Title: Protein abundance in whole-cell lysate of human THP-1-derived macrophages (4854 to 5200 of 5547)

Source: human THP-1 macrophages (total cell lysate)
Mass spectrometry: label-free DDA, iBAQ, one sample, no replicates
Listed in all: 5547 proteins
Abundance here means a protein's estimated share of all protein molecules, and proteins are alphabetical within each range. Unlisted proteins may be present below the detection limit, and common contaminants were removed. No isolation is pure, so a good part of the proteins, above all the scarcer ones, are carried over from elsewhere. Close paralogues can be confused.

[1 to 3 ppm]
AAR2 – Protein AAR2 homolog
ABCC1 – Multidrug resistance-associated protein 1	annotated in: cell membrane and basolateral cell membrane
ABHD15 – Protein ABHD15	annotated in: secreted
ACAD10 – Acyl-CoA dehydrogenase family member 10
ACSS1 – Acetyl-coenzyme A synthetase 2-like, mitochondrial	annotated in: mitochondrion
ADAM15 – Disintegrin and metalloproteinase domain-containing protein 15	annotated in: endomembrane system and cell junction
ADAMTS2 – A disintegrin and metalloproteinase with thrombospondin motifs 2	annotated in: secreted and extracellular space
ADCY8 – Adenylate cyclase type 8	annotated in: cell membrane and basolateral cell membrane
ADD1 – Alpha-adducin	annotated in: cytoplasm and cytoskeleton
AFG2B – ATPase family gene 2 protein homolog B	annotated in: cytoplasm and cytoskeleton
AGRN – Agrin	annotated in: secreted and extracellular space
AHNAK2 – Protein AHNAK2	annotated in: nucleus
AKAP13 – A-kinase anchor protein 13	annotated in: cytoplasm and cytosol
ALG10B/ALG10 – Dol-P-Glc:Glc(2)Man(9)GlcNAc(2)-PP-Dol alpha-1,2-glucosyltransferase	annotated in: endoplasmic reticulum
ALG9 – Alpha-1,2-mannosyltransferase ALG9	annotated in: endoplasmic reticulum
ANK3 – Ankyrin-3	annotated in: cytoplasm and cytoskeleton
ANKH – Mineralization regulator ANKH	annotated in: cell membrane
ANKRD13A – Ankyrin repeat domain-containing protein 13A	annotated in: cell membrane and late endosome
ANKZF1 – tRNA endonuclease ANKZF1	annotated in: cytoplasm
ANLN – Anillin	annotated in: nucleus and cytoplasm
AP5Z1 – AP-5 complex subunit zeta-1	annotated in: cytoplasm and nucleus
ARFIP2 – Arfaptin-2	annotated in: Golgi
ARHGAP6 – Rho GTPase-activating protein 6	annotated in: cytoplasm
ASDURF – ASNSD1 upstream open reading frame protein	annotated in: cytoplasm
ATAD2 – ATPase family AAA domain-containing protein 2	annotated in: nucleus
ATF7IP – Activating transcription factor 7-interacting protein 1	annotated in: nucleus
ATM – Serine-protein kinase ATM	annotated in: nucleus and cytoplasmic vesicle
ATP13A3 – Polyamine-transporting ATPase 13A3	annotated in: recycling endosome membrane and early endosome membrane
ATP2B3 – Plasma membrane calcium-transporting ATPase 3	annotated in: cell membrane and presynaptic cell membrane
ATPAF1 – ATP synthase mitochondrial F1 complex assembly factor 1	annotated in: mitochondrion
ATRX – Transcriptional regulator ATRX	annotated in: nucleus and chromosome
AVL9 – Late secretory pathway protein AVL9 homolog	annotated in: recycling endosome and membrane
B4GALT3 – Beta-1,4-galactosyltransferase 3	annotated in: Golgi
BACC1 – BPTF-associated chromatin complex component 1	annotated in: nucleus
BAZ2A – Bromodomain adjacent to zinc finger domain protein 2A	annotated in: nucleus and nucleolus
BBX – HMG box transcription factor BBX	annotated in: nucleus
BCKDHB – 2-oxoisovalerate dehydrogenase subunit beta, mitochondrial	annotated in: mitochondrion
BRAP – BRCA1-associated protein	annotated in: cytoplasm
BRD8 – Bromodomain-containing protein 8	annotated in: nucleus
C17orf75 – Protein Njmu-R1	annotated in: Golgi and cytoplasmic vesicle
C18orf21 – UPF0711 protein C18orf21
CACNG6 – Voltage-dependent calcium channel gamma-6 subunit	annotated in: cell membrane
CALCOCO2 – Calcium-binding and coiled-coil domain-containing protein 2	annotated in: cytoplasm and perinuclear region
CAMKK2 – Calcium/calmodulin-dependent protein kinase kinase 2	annotated in: nucleus and cytoplasm
CAMSAP1 – Calmodulin-regulated spectrin-associated protein 1	annotated in: cytoplasm and cytoskeleton
CASP6 – Caspase-6	annotated in: cytoplasm and nucleus
CASS4 – Cas scaffolding protein family member 4	annotated in: cytoplasm and cytoskeleton
CCDC18 – Coiled-coil domain-containing protein 18	annotated in: cytoplasm and cytoskeleton
CCDC91 – Coiled-coil domain-containing protein 91	annotated in: membrane and Golgi
CCNL1 – Cyclin-L1	annotated in: nucleus and nucleoplasm
CDC37L1 – Hsp90 co-chaperone Cdc37-like 1	annotated in: cytoplasm
CENPC – Centromere protein C	annotated in: nucleus and chromosome
CGAS – Cyclic GMP-AMP synthase	annotated in: nucleus and chromosome
CHST14 – Carbohydrate sulfotransferase 14	annotated in: Golgi
CIC – Protein capicua homolog	annotated in: nucleus
CLIP2 – CAP-Gly domain-containing linker protein 2	annotated in: cytoplasm and cytoskeleton
CNOT4 – CCR4-NOT transcription complex subunit 4	annotated in: cytoplasm and nucleus
CTNNB1 – Catenin beta-1	annotated in: cytoplasm and nucleus
DAG1 – Dystroglycan 1	annotated in: secreted and extracellular space
DAPP1 – Dual adapter for phosphotyrosine and 3-phosphotyrosine and 3-phosphoinositide	annotated in: cytoplasm and membrane
DCAF16 – DDB1- and CUL4-associated factor 16	annotated in: nucleus
DDA1 – DET1- and DDB1-associated protein 1
DDHD1 – Phospholipase DDHD1	annotated in: cytoplasm
DDHD2 – Triacylglycerol hydrolase DDHD2	annotated in: cytoplasm and cytosol
DDX28 – Probable ATP-dependent RNA helicase DDX28	annotated in: nucleus and mitochondrion
DDX49 – Probable ATP-dependent RNA helicase DDX49	annotated in: nucleus and nucleolus
DDX55 – ATP-dependent RNA helicase DDX55	annotated in: nucleus and nucleoplasm
DDX60L – Probable ATP-dependent RNA helicase DDX60-like
DENND1C – DENN domain-containing protein 1C	annotated in: cytoplasm and cytosol
DHDDS – Dehydrodolichyl diphosphate synthase complex subunit DHDDS	annotated in: endoplasmic reticulum
DIDO1 – Death-inducer obliterator 1	annotated in: cytoplasm and nucleus
DNAJB2 – DnaJ homolog subfamily B member 2	annotated in: cytoplasm and nucleus
DOCK1 – Dedicator of cytokinesis protein 1	annotated in: cytoplasm and membrane
DOCK7 – Dedicator of cytokinesis protein 7	annotated in: cell projection and axon
DPY19L1 – Protein C-mannosyl-transferase DPY19L1	annotated in: endoplasmic reticulum
DSP – Desmoplakin	annotated in: cell junction and desmosome
DTNA – Dystrobrevin alpha	annotated in: cytoplasm and synapse
DVL2/DVL3 – Segment polarity protein dishevelled homolog DVL-2	annotated in: cell membrane and cytoplasm
DYNC2H1 – Cytoplasmic dynein 2 heavy chain 1	annotated in: cytoplasm and cytoskeleton
DYSF – Dysferlin	annotated in: cell membrane and sarcolemma
ECT2 – Protein ECT2	annotated in: nucleus and cytoplasm
EDEM1 – ER degradation-enhancing alpha-mannosidase-like protein 1	annotated in: endoplasmic reticulum
EHMT1 – Histone-lysine N-methyltransferase EHMT1	annotated in: nucleus and chromosome
EHMT2 – Histone-lysine N-methyltransferase EHMT2	annotated in: nucleus and chromosome
ELL – RNA polymerase II elongation factor ELL	annotated in: nucleus and cajal body
ELP4 – Elongator complex protein 4
ELP5 – Elongator complex protein 5	annotated in: nucleus and cytoplasm
EP400 – E1A-binding protein p400	annotated in: nucleus
ERF – ETS domain-containing transcription factor ERF	annotated in: nucleus
ESF1 – ESF1 homolog	annotated in: nucleus and nucleolus
EYA3 – Protein phosphatase EYA3	annotated in: cytoplasm and nucleus
FAM234B – Protein FAM234B	annotated in: membrane and Golgi
FASTKD1 – FAST kinase domain-containing protein 1, mitochondrial	annotated in: mitochondrion
FBXO3 – F-box only protein 3	annotated in: nucleus
FGD4 – FYVE, RhoGEF and PH domain-containing protein 4	annotated in: cytoplasm and cytoskeleton
FHIP2B – FHF complex subunit HOOK-interacting protein 2B
FIG4 – Polyphosphoinositide phosphatase	annotated in: endosome membrane
FPGS – Folylpolyglutamate synthase, mitochondrial	annotated in: mitochondrion and cytoplasm
FRG1 – Protein FRG1	annotated in: nucleus and cajal body
FYTTD1 – UAP56-interacting factor	annotated in: nucleus and nucleoplasm
GALNT7 – N-acetylgalactosaminyltransferase 7	annotated in: Golgi
GAN – Gigaxonin	annotated in: cytoplasm and cytoskeleton
GCC2 – GRIP and coiled-coil domain-containing protein 2	annotated in: cytoplasm and Golgi
GEMIN8 – Gem-associated protein 8	annotated in: nucleus and gem
GGA3 – ADP-ribosylation factor-binding protein GGA3	annotated in: Golgi and endosome membrane
GLE1 – mRNA export factor GLE1	annotated in: nucleus and cytoplasm
GLOD4 – Glyoxalase domain-containing protein 4	annotated in: mitochondrion
GOLGA5 – Golgin subfamily A member 5	annotated in: Golgi
GPR107 – Protein GPR107	annotated in: cell membrane and Golgi
GTF2H3 – General transcription factor IIH subunit 3	annotated in: nucleus
GTF2H4 – General transcription factor IIH subunit 4	annotated in: nucleus
GTF3C1 – General transcription factor 3C polypeptide 1	annotated in: nucleus
GTPBP3 – 5-taurinomethyluridine-[tRNA] synthase subunit GTPB3, mitochondrial	annotated in: mitochondrion and cytoplasm
HACL1 – 2-hydroxyacyl-CoA lyase 1	annotated in: peroxisome
HAUS3 – HAUS augmin-like complex subunit 3	annotated in: cytoplasm and cytoskeleton
HAUS4 – HAUS augmin-like complex subunit 4	annotated in: cytoplasm and cytoskeleton
HAUS6 – HAUS augmin-like complex subunit 6	annotated in: cytoplasm and cytoskeleton
HDAC7 – Histone deacetylase 7	annotated in: nucleus and cytoplasm
HECTD1 – E3 ubiquitin-protein ligase HECTD1
HECTD3 – E3 ubiquitin-protein ligase HECTD3	annotated in: cytoplasm and perinuclear region
HIP1R – Huntingtin-interacting protein 1-related protein	annotated in: cytoplasm and perinuclear region
HPS3 – BLOC-2 complex member HPS3	annotated in: cytoplasm and cytosol
HPS5 – BLOC-2 complex member HPS5	annotated in: cytoplasm and cytosol
INPP4A – Inositol polyphosphate-4-phosphatase type I A	annotated in: early endosome membrane and recycling endosome membrane
INTS5 – Integrator complex subunit 5	annotated in: nucleus and cytoplasm
IPO8 – Importin-8	annotated in: cytoplasm and nucleus
IRF2BP1 – Interferon regulatory factor 2-binding protein 1	annotated in: nucleus
ITPR3 – Inositol 1,4,5-trisphosphate-gated calcium channel ITPR3	annotated in: endoplasmic reticulum and cytoplasmic vesicle
KAT7 – Histone acetyltransferase KAT7	annotated in: nucleus and chromosome
KDM2A – Lysine-specific demethylase 2A	annotated in: nucleus and nucleoplasm
KDM2B – Lysine-specific demethylase 2B	annotated in: nucleus and nucleolus
KHDRBS3 – KH domain-containing, RNA-binding, signal transduction-associated protein 3	annotated in: nucleus
KIF21A – Kinesin-like protein KIF21A	annotated in: cytoplasm and cytoskeleton
KIFC1 – Kinesin-like protein KIFC1	annotated in: nucleus and cytoplasm
KLC4 – Kinesin light chain 4	annotated in: cytoplasm and cytoskeleton
KNOP1 – Lysine-rich nucleolar protein 1	annotated in: nucleus and nucleolus
LAMB3 – Laminin subunit beta-3	annotated in: secreted and extracellular space
LIMD1 – LIM domain-containing protein 1	annotated in: cytoplasm and nucleus
LIMK2 – LIM domain kinase 2	annotated in: cytoplasm and cytoskeleton
LMBRD2 – G-protein coupled receptor-associated protein LMBRD2	annotated in: cell membrane
LNPK – Endoplasmic reticulum junction formation protein lunapark	annotated in: endoplasmic reticulum
LPCAT4 – Lysophospholipid acyltransferase LPCAT4	annotated in: endoplasmic reticulum
LRRC20 – Leucine-rich repeat-containing protein 20
LRRC8D – Volume-regulated anion channel subunit LRRC8D	annotated in: cell membrane and endoplasmic reticulum
LRSAM1 – E3 ubiquitin-protein ligase LRSAM1	annotated in: cytoplasm
LRWD1 – Leucine-rich repeat and WD repeat-containing protein 1	annotated in: nucleus and chromosome
LTN1 – E3 ubiquitin-protein ligase listerin	annotated in: cytoplasm and cytosol
MADD – MAP kinase-activating death domain protein	annotated in: cell membrane and cytoplasm
MALT1 – Mucosa-associated lymphoid tissue lymphoma translocation protein 1	annotated in: cytoplasm and perinuclear region
MAN2A2 – Alpha-mannosidase 2x	annotated in: Golgi
MAOA – Amine oxidase [flavin-containing] A	annotated in: mitochondrion
MAP2K7 – Dual specificity mitogen-activated protein kinase kinase 7	annotated in: nucleus and cytoplasm
MAZ – Myc-associated zinc finger protein	annotated in: nucleus
MDN1 – Midasin	annotated in: nucleus and nucleolus
MEAK7 – MTOR-associated protein MEAK7	annotated in: membrane and cytoplasm
MED1 – Mediator of RNA polymerase II transcription subunit 1	annotated in: nucleus
MED12 – Mediator of RNA polymerase II transcription subunit 12	annotated in: nucleus
MED14 – Mediator of RNA polymerase II transcription subunit 14	annotated in: nucleus
MED23 – Mediator of RNA polymerase II transcription subunit 23	annotated in: nucleus
MED27 – Mediator of RNA polymerase II transcription subunit 27	annotated in: nucleus
MELTF – Melanotransferrin	annotated in: cell membrane
MGLL – Monoglyceride lipase	annotated in: cytoplasm and cytosol
MICU1 – Calcium uptake protein 1, mitochondrial	annotated in: mitochondrion
MNAT1 – CDK-activating kinase assembly factor MAT1	annotated in: nucleus
MOCS3 – Adenylyltransferase and sulfurtransferase MOCS3	annotated in: cytoplasm and cytosol
MORF4L2 – Mortality factor 4-like protein 2	annotated in: nucleus
MPDZ – Multiple PDZ domain protein	annotated in: cell membrane and apical cell membrane
MPHOSPH10 – U3 small nucleolar ribonucleoprotein protein MPP10	annotated in: nucleus and nucleolus
MPZL1 – Myelin protein zero-like protein 1	annotated in: membrane
MRPS16 – Small ribosomal subunit protein bS16m	annotated in: mitochondrion
MSH3 – DNA mismatch repair protein Msh3
MTCL2 – Microtubule cross-linking factor 2	annotated in: cytoplasm and cytoskeleton
MTERF3 – Transcription termination factor 3, mitochondrial	annotated in: mitochondrion
MTF1 – Metal regulatory transcription factor 1	annotated in: nucleus and cytoplasm
MTFMT – Methionyl-tRNA formyltransferase, mitochondrial	annotated in: mitochondrion
MTFR1L – Mitochondrial fission regulator 1-like	annotated in: mitochondrion
MTHFSD – Methenyltetrahydrofolate synthase domain-containing protein
MTMR1 – Phosphatidylinositol-3-phosphate phosphatase MTMR1	annotated in: cell membrane and cytoplasm
MTMR2 – Phosphatidylinositol-3,5-bisphosphate 3-phosphatase MTMR2	annotated in: cytoplasm and early endosome membrane
MTR – Methionine synthase	annotated in: cytoplasm
N4BP1 – NEDD4-binding protein 1	annotated in: cytoplasm and cytosol
NAA16 – N-alpha-acetyltransferase 16, NatA auxiliary subunit
NCAPD2 – Condensin complex subunit 1	annotated in: nucleus and cytoplasm
NCKAP1 – Nck-associated protein 1	annotated in: cell membrane and cell projection
NCOR1 – Nuclear receptor corepressor 1	annotated in: nucleus
NEMP1 – Nuclear envelope integral membrane protein 1	annotated in: nucleus
NFX1 – Transcriptional repressor NF-X1	annotated in: nucleus
NIPBL – Nipped-B-like protein	annotated in: nucleus and chromosome
NKAPD1 – Uncharacterized protein NKAPD1
NOL8 – Nucleolar protein 8	annotated in: nucleus and nucleolus
NOM1 – Nucleolar MIF4G domain-containing protein 1	annotated in: nucleus and nucleolus
NSD3 – Histone-lysine N-methyltransferase NSD3	annotated in: nucleus and chromosome
NSMCE3 – Non-structural maintenance of chromosomes element 3 homolog	annotated in: cytoplasm and nucleus
NUDT12 – NAD-capped RNA hydrolase NUDT12	annotated in: cytoplasm and peroxisome
NUP58 – Nucleoporin p58/p45	annotated in: nucleus and nuclear pore complex
OGFOD1 – Prolyl 3-hydroxylase OGFOD1	annotated in: cytoplasm and nucleus
OPTN – Optineurin	annotated in: cytoplasm and perinuclear region
OTUD7A – OTU domain-containing protein 7A	annotated in: cytoplasm and nucleus
PACS2 – Phosphofurin acidic cluster sorting protein 2	annotated in: endoplasmic reticulum and mitochondrion
PARS2 – Probable proline--tRNA ligase, mitochondrial	annotated in: mitochondrion
PDCD2 – Programmed cell death protein 2	annotated in: nucleus
PDZD8 – PDZ domain-containing protein 8	annotated in: endoplasmic reticulum
PHKB – Phosphorylase b kinase regulatory subunit beta	annotated in: cell membrane
PIBF1 – Progesterone-induced-blocking factor 1	annotated in: cytoplasm and cytoskeleton
PINX1 – PIN2/TERF1-interacting telomerase inhibitor 1	annotated in: nucleus and nucleolus
PKN2 – Serine/threonine-protein kinase N2	annotated in: cytoplasm and nucleus
PLPP6 – Polyisoprenoid diphosphate/phosphate phosphohydrolase PLPP6	annotated in: endoplasmic reticulum and nucleus
PLXND1 – Plexin-D1	annotated in: cell membrane and cell projection
PM20D2 – Xaa-Arg dipeptidase
PODNL1 – Leukocyte immunoglobulin-like receptor subfamily B member 1
POGLUT3 – Protein O-glucosyltransferase 3	annotated in: endoplasmic reticulum
POLD3 – DNA polymerase delta subunit 3	annotated in: cytoplasm and nucleus
POLR1B – DNA-directed RNA polymerase I subunit RPA2	annotated in: nucleus and nucleolus
PPAT – Amidophosphoribosyltransferase
PRDM10 – PR domain zinc finger protein 10	annotated in: nucleus
PSD3 – PH and SEC7 domain-containing protein 3	annotated in: cell membrane and cell projection
PTAR1 – Protein prenyltransferase alpha subunit repeat-containing protein 1
PUS7 – Pseudouridylate synthase 7 homolog	annotated in: nucleus
QSOX2 – Sulfhydryl oxidase 2	annotated in: membrane and secreted
RAB3D – Ras-related protein Rab-3D	annotated in: cell membrane
RADX – RPA-related protein RADX	annotated in: chromosome
RASA4/RASA4B – Ras GTPase-activating protein 4	annotated in: cytoplasm and cytosol
RELCH – RAB11-binding protein RELCH	annotated in: recycling endosome and Golgi
RFWD3 – E3 ubiquitin-protein ligase RFWD3	annotated in: nucleus and pml body
RILPL1 – RILP-like protein 1	annotated in: cytoplasm and cytosol
RIPK1 – Receptor-interacting serine/threonine-protein kinase 1	annotated in: cytoplasm and cell membrane
RNF123 – E3 ubiquitin-protein ligase RNF123	annotated in: cytoplasm
RNF185 – E3 ubiquitin-protein ligase RNF185	annotated in: mitochondrion and endoplasmic reticulum
RPAP2 – Putative RNA polymerase II subunit B1 CTD phosphatase RPAP2	annotated in: cytoplasm and nucleus
RPP25L – Ribonuclease P protein subunit p25-like protein	annotated in: nucleus
RPRD1A – Regulation of nuclear pre-mRNA domain-containing protein 1A	annotated in: nucleus
RPS6KB1 – Ribosomal protein S6 kinase beta-1	annotated in: synapse and synaptosome
S100A3 – Protein S100-A3	annotated in: cytoplasm
SBNO1 – Protein strawberry notch homolog 1	annotated in: nucleus
SENP3 – Sentrin-specific protease 3	annotated in: nucleus and nucleolus
SETD1A – Histone-lysine N-methyltransferase SETD1A	annotated in: nucleus and chromosome
SH3TC1 – SH3 domain and tetratricopeptide repeat-containing protein 1
SIRT5 – NAD-dependent protein deacylase sirtuin-5, mitochondrial	annotated in: mitochondrion and cytoplasm
SLC12A4 – Solute carrier family 12 member 4	annotated in: cell membrane
SLC16A7 – Monocarboxylate transporter 2	annotated in: cell membrane and basolateral cell membrane
SLC25A33 – Solute carrier family 25 member 33	annotated in: mitochondrion
SLC27A2 – Long-chain fatty acid transport protein 2	annotated in: endoplasmic reticulum and peroxisome
SLC27A3 – Long-chain fatty acid transport protein 3	annotated in: mitochondrion
SLC29A1 – Equilibrative nucleoside transporter 1	annotated in: basolateral cell membrane and apical cell membrane
SLC30A9 – Proton-coupled zinc antiporter SLC30A9, mitochondrial	annotated in: mitochondrion and nucleus
SLC39A10 – Zinc transporter ZIP10	annotated in: cell membrane and apical cell membrane
SLC5A3 – Sodium/myo-inositol cotransporter	annotated in: apical cell membrane and basolateral cell membrane
SLITRK5 – SLIT and NTRK-like protein 5	annotated in: membrane
SMAD4 – Mothers against decapentaplegic homolog 4	annotated in: cytoplasm and nucleus
SMG5 – Nonsense-mediated mRNA decay factor SMG5	annotated in: cytoplasm and nucleus
SNX7 – Sorting nexin-7	annotated in: early endosome membrane
SORT1 – Sortilin	annotated in: Golgi and endosome membrane
SP110 – Sp110 nuclear body protein	annotated in: nucleus
SPC25 – Kinetochore protein Spc25	annotated in: nucleus and chromosome
SPTA1 – Spectrin alpha chain, erythrocytic 1	annotated in: cytoplasm and cytoskeleton
SRPK2 – SRSF protein kinase 2	annotated in: cytoplasm and nucleus
STAG1 – Cohesin subunit SA-1	annotated in: nucleus and chromosome
STEAP3 – Metalloreductase STEAP3	annotated in: endosome membrane
STRIP2 – Striatin-interacting protein 2	annotated in: cytoplasm
SUDS3 – Sin3 histone deacetylase corepressor complex component SDS3	annotated in: nucleus
SUN1 – SUN domain-containing protein 1	annotated in: nucleus
SYNE2 – Nesprin-2	annotated in: nucleus and sarcoplasmic reticulum membrane
SYNE3 – Nesprin-3	annotated in: nucleus and rough endoplasmic reticulum
TAF4 – Transcription initiation factor TFIID subunit 4	annotated in: nucleus
TCAF1 – TRPM8 channel-associated factor 1	annotated in: cell membrane
TDRD9 – ATP-dependent RNA helicase TDRD9	annotated in: cytoplasm and nucleus
TEP1 – Telomerase protein component 1	annotated in: nucleus and chromosome
TEX30 – Testis-expressed protein 30
TGFBRAP1 – Transforming growth factor-beta receptor-associated protein 1	annotated in: cytoplasm and early endosome
TLE1/TLE4/TLE2 – Transducin-like enhancer protein 1	annotated in: nucleus
TLK1/TLK2 – Serine/threonine-protein kinase tousled-like 1	annotated in: nucleus
TMEM104 – Transmembrane protein 104	annotated in: membrane
TMEM135 – Transmembrane protein 135	annotated in: mitochondrion and peroxisome
TMEM223 – Transmembrane protein 223	annotated in: mitochondrion
TMF1 – TATA element modulatory factor	annotated in: cytoplasm and nucleus
TMUB2 – Transmembrane and ubiquitin-like domain-containing protein 2	annotated in: membrane
TOR3A – Torsin-3A	annotated in: cytoplasm and endoplasmic reticulum
TPCN1 – Two pore channel protein 1	annotated in: lysosome and endosome membrane
TPCN2 – Two pore channel protein 2	annotated in: late endosome membrane and lysosome
TRANK1 – TPR and ankyrin repeat-containing protein 1
TRIM24 – Transcription intermediary factor 1-alpha	annotated in: nucleus and cytoplasm
TRIM26 – Tripartite motif-containing protein 26	annotated in: cytoplasm and nucleus
TRIM65 – E3 ubiquitin-protein ligase TRIM65	annotated in: cytoplasm
TRIOBP – TRIO and F-actin-binding protein	annotated in: nucleus and cytoplasm
TRMT2A – tRNA (uracil-5-)-methyltransferase homolog A	annotated in: cytoplasm and cytosol
TRMT6 – tRNA (adenine(58)-N(1))-methyltransferase non-catalytic subunit TRM6	annotated in: nucleus
TSPYL1 – Testis-specific Y-encoded-like protein 1	annotated in: nucleus and nucleolus
TSR3 – 18S rRNA aminocarboxypropyltransferase	annotated in: cytoplasm
TTC39C – Tetratricopeptide repeat protein 39C
TTK – Dual specificity protein kinase TTK
TUBGCP4 – Gamma-tubulin complex component 4	annotated in: cytoplasm and cytoskeleton
TXLNG – Gamma-taxilin	annotated in: nucleus and cytoplasm
UBE2T – Ubiquitin-conjugating enzyme E2 T	annotated in: nucleus
UBFD1 – Ubiquitin domain-containing protein UBFD1
UBR2 – E3 ubiquitin-protein ligase UBR2	annotated in: nucleus and chromosome
UEVLD – Ubiquitin-conjugating enzyme E2 variant 3
UGCG – Ceramide glucosyltransferase	annotated in: Golgi
URB2 – Unhealthy ribosome biogenesis protein 2 homolog	annotated in: nucleus and nucleolus
USP34 – Ubiquitin carboxyl-terminal hydrolase 34
UTP20 – Small subunit processome component 20 homolog	annotated in: nucleus and nucleolus
UTP25 – U3 small nucleolar RNA-associated protein 25 homolog	annotated in: nucleus and nucleolus
VPS37A – Vacuolar protein sorting-associated protein 37A	annotated in: late endosome membrane and nucleus
WAC – WW domain-containing adapter protein with coiled-coil	annotated in: nucleus
WBP4 – WW domain-binding protein 4	annotated in: nucleus
WDR59 – GATOR2 complex protein WDR59	annotated in: lysosome
WDR7 – WD repeat-containing protein 7
XPC – DNA repair protein complementing XP-C cells	annotated in: nucleus and chromosome
XRN1 – 5'-3' exoribonuclease 1	annotated in: cytoplasm
ZC3H13 – Zinc finger CCCH domain-containing protein 13	annotated in: nucleus and nucleoplasm
ZC3HAV1L – Zinc finger CCCH-type antiviral protein 1-like
ZFAND5 – AN1-type zinc finger protein 5	annotated in: cytoplasm
ZFC3H1 – Zinc finger C3H1 domain-containing protein	annotated in: nucleus
ZGPAT – Zinc finger CCCH-type with G patch domain-containing protein	annotated in: nucleus
ZKSCAN7/ZNF892/ZNF286A – Zinc finger protein with KRAB and SCAN domains 7	annotated in: nucleus
ZMYM3 – Zinc finger MYM-type protein 3	annotated in: nucleus
ZNF148 – Zinc finger protein 148	annotated in: nucleus
ZNF281 – Zinc finger protein 281	annotated in: nucleus
ZNF330 – Zinc finger protein 330	annotated in: nucleus and nucleolus
ZNF384/ZNF362 – Zinc finger protein 384	annotated in: nucleus
ZNF516 – Zinc finger protein 516	annotated in: nucleus
ZNF687 – Zinc finger protein 687	annotated in: cytoplasm and nucleus
ZNFX1 – NFX1-type zinc finger-containing protein 1	annotated in: mitochondrion and cytoplasm

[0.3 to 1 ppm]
ANKLE2 – Ankyrin repeat and LEM domain-containing protein 2	annotated in: endoplasmic reticulum
ATG13 – Autophagy-related protein 13	annotated in: cytoplasm and cytosol
CASK – Peripheral plasma membrane protein CASK	annotated in: nucleus and cytoplasm
CCPG1 – Cell cycle progression protein 1	annotated in: cytoplasmic granule membrane
CUEDC2 – CUE domain-containing protein 2	annotated in: cytoplasm and nucleus
DMXL1 – DmX-like protein 1
DOCK6 – Dedicator of cytokinesis protein 6	annotated in: cytoplasm and perinuclear region
HOMER1 – Homer protein homolog 1	annotated in: cytoplasm and postsynaptic density
KDM4A – Lysine-specific demethylase 4A	annotated in: nucleus
KIF15 – Kinesin-like protein KIF15	annotated in: cytoplasm and cytoskeleton
LRRC41 – Leucine-rich repeat-containing protein 41
MGME1 – Mitochondrial genome maintenance exonuclease 1	annotated in: mitochondrion
MTCL1 – Microtubule cross-linking factor 1	annotated in: lateral cell membrane and apical cell membrane
NEK1 – Serine/threonine-protein kinase Nek1	annotated in: nucleus and cytoplasm
NF1 – Neurofibromin	annotated in: nucleus and nucleolus
ORC4 – Origin recognition complex subunit 4	annotated in: nucleus
PIAS1/PIAS2 – E3 SUMO-protein ligase PIAS1	annotated in: nucleus and pml body
POM121/POM121C – Nuclear envelope pore membrane protein POM 121	annotated in: nucleus and nuclear pore complex
PRAG1 – Inactive tyrosine-protein kinase PRAG1	annotated in: cytoplasm and cell junction
PTPRG – Receptor-type tyrosine-protein phosphatase gamma	annotated in: membrane
SNTB2 – Beta-2-syntrophin	annotated in: membrane and cytoplasmic vesicle
SUGP1 – SURP and G-patch domain-containing protein 1	annotated in: nucleus
TNPO2 – Transportin-2	annotated in: cytoplasm and nucleus
VAV2 – Guanine nucleotide exchange factor VAV2
ZYG11B – Protein zyg-11 homolog B	annotated in: cytoplasm